**FAM114A2 – Family with sequence similarity 114 member A2, Macaca fascicularis [A0A2K5VGY4]**

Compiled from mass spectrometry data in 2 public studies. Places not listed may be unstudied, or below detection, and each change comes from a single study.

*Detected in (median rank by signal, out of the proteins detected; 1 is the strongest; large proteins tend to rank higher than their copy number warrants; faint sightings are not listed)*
* cerebral cortex	#2600 of 5300 (1 study)
* spinal cord	#2800 of 5200 (1 study)

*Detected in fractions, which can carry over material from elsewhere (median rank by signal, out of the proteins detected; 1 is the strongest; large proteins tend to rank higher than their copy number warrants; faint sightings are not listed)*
* cerebral cortex, synaptosomes	#2000 of 7900 (1 study)